== Grsf1 (G-rich sequence factor 1), Rattus norvegicus [A0A0G2JTY6] ==

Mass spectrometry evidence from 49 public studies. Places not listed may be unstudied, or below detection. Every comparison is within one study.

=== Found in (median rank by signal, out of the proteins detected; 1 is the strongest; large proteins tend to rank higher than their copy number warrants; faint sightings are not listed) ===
atrial cardiomyocytes; rank 600 of 4400 (1 study)
primitive heart tube; rank 1100 of 7100 (1 study)
R28 cells; rank 920 of 4200 (1 study)
INS-1 cells; rank 1000 of 5000 (1 study)
bone marrow mesenchymal stromal cells; rank 1300 of 7300 (1 study)
left ventricle; rank 1200 of 5400 (1 study)
INS-1E cells; rank 1700 of 10000 (1 study)
heart; rank 1100 of 4200 (9 studies, middle half 1000 to 1500)
RCS cells; rank 1000 of 3400 (1 study)
right ventricle; rank 1400 of 5300 (1 study)
cardiomyocytes; rank 1200 of 4000 (3 studies, 1000 to 1300)
heart primordium; rank 1800 of 7200 (1 study)
ovary; rank 1100 of 2400 (1 study)
heart left ventricle; rank 1400 of 3300 (4 studies, 1100 to 1800)
cardiac fibroblasts; rank 1300 of 2800 (1 study)
left atrium; rank 2000 of 5600 (1 study)
right atrium; rank 2000 of 5700 (1 study)
kidney; rank 2400 of 7300 (3 studies, 1700 to 2900)
cortical neurons; rank 2200 of 4700 (1 study)
hippocampus; rank 2700 of 6400 (4 studies, 2200 to 3000)
kidney tubules; rank 2700 of 5900 (1 study)
NR8383 cells; rank 2900 of 6000 (1 study)
trigeminal ganglion; rank 2700 of 4800 (1 study)
prostate; rank 2500 of 3900 (1 study)
cerebellar white matter; rank 2800 of 4900 (1 study)
cerebellum molecular layer; rank 3000 of 5100 (1 study)
frontal cortex; rank 2900 of 4800 (1 study)
brain; rank 3200 of 6100 (2 studies, 2700 to 3800)
glomerulus; rank 3300 of 6200 (1 study)
Sertoli cells; rank 2800 of 4400 (1 study)
astrocytes; rank 2500 of 3700 (1 study)
medial amygdala; rank 2900 of 4500 (1 study)
cultured neuronal cells; rank 3500 of 6300 (1 study)
neurointermediate lobe of pituitary; rank 3800 of 7400 (2 studies, 3100 to 4600)

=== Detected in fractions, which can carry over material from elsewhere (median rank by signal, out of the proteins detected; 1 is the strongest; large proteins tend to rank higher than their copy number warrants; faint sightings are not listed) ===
INS-1E cells, membranes; rank 970 of 9300 (1 study)
INS-1E cells, nucleus; rank 1500 of 9300 (1 study)
liver, microsomes; rank 1600 of 5400 (1 study)

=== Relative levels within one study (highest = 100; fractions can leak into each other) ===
left ventricle 100, right ventricle 73, left atrium 39, right atrium 39
fractions of INS-1E cells: membranes 100, nucleus 85, whole 55, cytoplasm 19

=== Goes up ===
angiotumoroid (tumor cells plus microvascular fragments) vs microvascular fragment spheroid, in angiotumoroids of primary rat breast tumor cells co-cultured with adipose-derived microvascular fragments in low-attachment culture vs spheroids of rat adipose-derived microvascular fragments grown in low-attachment culture: 1.5x (n=4)
bile acid diet (1% w/w, 10 days) vs control diet, in colonic epithelial cells isolated from male Wistar Munich rats: 1.3x (n=5)

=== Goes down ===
thapsigargin 200 nM (16 h) vs untreated, in rat INS-1E insulinoma cells: 1.7x (n=2)
thapsigargin 200 nM (24 h) vs untreated, in rat INS-1E insulinoma cells: 1.7x (n=2)

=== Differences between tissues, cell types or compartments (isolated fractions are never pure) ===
cardiac fibroblasts vs cardiomyocytes, in Rattus norvegicus: 1.8x lower (n=3)
cytoplasm vs total lysate, in Rattus norvegicus INS-1E cells: 3.6x lower (n=3)
membrane fraction vs total lysate, in Rattus norvegicus INS-1E cells: 1.5x higher (n=3)
left atrium vs left ventricle, in heart tissue of rats: 2.5x lower (n=3)
lung vs kidney, in Rattus norvegicus: 2.4x lower (n=4)
right atrium vs right ventricle, in heart tissue of rats: 1.8x lower (n=3)
leg muscle vs kidney, in Rattus norvegicus: 1.7x lower (n=4)
testis vs kidney, in Rattus norvegicus: 3.2x lower (n=4)